Title: Xenopus tropicalis rps12 (40S ribosomal protein S12)

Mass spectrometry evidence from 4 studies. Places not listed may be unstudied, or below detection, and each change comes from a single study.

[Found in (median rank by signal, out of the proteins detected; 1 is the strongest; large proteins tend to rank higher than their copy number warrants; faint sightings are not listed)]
• toe tip  no. 140 of 2300 (1 study)
• back skin  no. 190 of 2100 (1 study)
• toe tip with claw  no. 200 of 2100 (1 study)
• stratum corneum  no. 75 of 290 (1 study)
• embryo  no. 340 of 1900 (1 study)

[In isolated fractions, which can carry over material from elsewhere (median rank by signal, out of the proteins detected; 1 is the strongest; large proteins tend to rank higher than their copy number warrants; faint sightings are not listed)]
• skin, stratum corneum  no. 320 of 1200 (1 study)